tppp-1, Tubulin polymerization-promoting protein homolog in Caenorhabditis elegans [P91127]

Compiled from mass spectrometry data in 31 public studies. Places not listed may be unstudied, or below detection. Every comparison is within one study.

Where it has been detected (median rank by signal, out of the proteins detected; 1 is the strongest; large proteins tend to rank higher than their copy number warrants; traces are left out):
* dauer larva; #500 of 3100 (1 study)
* whole organism; #810 of 4100 (6 studies, 440 to 2400)
* whole body; #940 of 5100 (9 studies, middle half 820 to 1100)
* whole animal; #920 of 4700 (4 studies, 490 to 1300)
* young adult; #970 of 5200 (2 studies, 520 to 1400)
* L4 larva; #920 of 3800 (2 studies, 740 to 1100)
* larva; #1000 of 3300 (1 study)
* gonad; #910 of 2500 (1 study)
* whole worm; #860 of 1400 (1 study)
* adult worm; #1100 of 2100 (1 study)
* embryo; #1200 of 1900 (1 study)
* gravid adult; #1900 of 3400 (1 study)

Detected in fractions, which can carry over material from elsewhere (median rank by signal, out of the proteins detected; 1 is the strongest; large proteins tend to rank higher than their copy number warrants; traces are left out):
* whole-animal lysate, soluble fraction; #600 of 4000 (1 study)

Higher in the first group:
* adult day 10 vs adult day 1, in single whole adult Caenorhabditis elegans worms: 1.5x (n=10)
* added Sip1 vs no added chaperone, in soluble fraction of lysate from non-synchronized hsp-17 deletion Caenorhabditis elegans heated at 37 °C: 1.7x (n=4)
* day 5 vs day 1 of adulthood, wild type, in whole adult C. elegans worms: 1.7x (n=4)
* daf-2(e1370) vs wild type, both at day 15 of adulthood, in whole adult C. elegans worms: 1.5x (n=4)

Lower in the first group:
* L3 larvae (exiting dauer) vs dauer larvae, in whole daf-2(e1370) mutant Caenorhabditis elegans larvae: 4.3x (n=3)

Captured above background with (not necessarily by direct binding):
* DAF-16::TurboID pull-down vs control line pull-down, wild-type background, in streptavidin pull-downs of biotinylated proteins from whole Caenorhabditis elegans animals: 48x (n=3)
* DAF-16::TurboID pull-down in daf-2(e1370) vs control line pull-down, in streptavidin pull-downs of biotinylated proteins from whole Caenorhabditis elegans animals: 72x (n=3)
* UFD-3 TurboID pull-down vs no TurboID control, in streptavidin pull-downs from Caenorhabditis elegans worms: 5.9x (n=3)
* TurboID::NPP-14 pull-down vs TurboID::PIE-1 3'UTR control, in TurboID proximity-labelling pull-downs from adult Caenorhabditis elegans: 4.5x (n=3)
* UV-crosslinked vs non-crosslinked oligo(dT) capture, wild type, in oligo(dT) pull-downs from young adult wild-type Caenorhabditis elegans worms: 19x (n=2)

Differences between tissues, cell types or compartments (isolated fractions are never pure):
* gonad vs intestine, tissue pooled from five worms, in Caenorhabditis elegans: 14x higher (n=4)